== BCAS2 (BCAS2 pre-mRNA processing factor) in Chlorocebus sabaeus ==

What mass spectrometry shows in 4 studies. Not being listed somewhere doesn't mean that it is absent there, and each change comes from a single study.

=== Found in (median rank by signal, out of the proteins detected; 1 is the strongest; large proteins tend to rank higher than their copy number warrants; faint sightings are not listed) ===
- Vero E6 cells | no. 1200 of 5100 (2 studies, 1100 to 1300)
- Vero E6 cells (Chlorocebus sabaeus with Severe acute respiratory syndrome coronavirus 2) | no. 1200 of 4400 (3 studies, 1000 to 1800)
- COS-7 cells | no. 3000 of 7900 (1 study)